== Chlamydomonas reinhardtii Photosystem II protein PSBR, chloroplastic (PSBR) ==

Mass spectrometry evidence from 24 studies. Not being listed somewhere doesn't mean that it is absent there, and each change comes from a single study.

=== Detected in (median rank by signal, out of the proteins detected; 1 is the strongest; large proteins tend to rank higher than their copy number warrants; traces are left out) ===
cultured cells [no. 240 of 2400 (20 studies, middle half 46 to 470)]

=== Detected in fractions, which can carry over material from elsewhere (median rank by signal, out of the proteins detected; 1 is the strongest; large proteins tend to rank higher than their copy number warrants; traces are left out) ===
cultured cells, thylakoids [no. 44 of 2200 (1 study)]
chloroplasts, thylakoid membranes [no. 29 of 380 (1 study)]
cultured cells, thylakoid membranes [no. 55 of 1300 (1 study)]
thylakoids, BN-PAGE gel region [no. 75 of 820 (1 study)]

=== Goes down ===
high light for 24 h vs normal light, in Chlamydomonas reinhardtii cells grown photoautotrophically in TP medium (strains CC-124, CC-125 and CC-4375 IFT46::YFP): 2.3-fold (n=12)

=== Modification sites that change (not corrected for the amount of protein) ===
S43 phosphorylation (A0A2K3DMP5): PetD ΔN vs wild type, in Chlamydomonas reinhardtii cells: 3.3-fold lower (n=4)
T37 phosphorylation (A0A2K3DMP5): PetD ΔN vs wild type, in Chlamydomonas reinhardtii cells: 24-fold lower (n=4)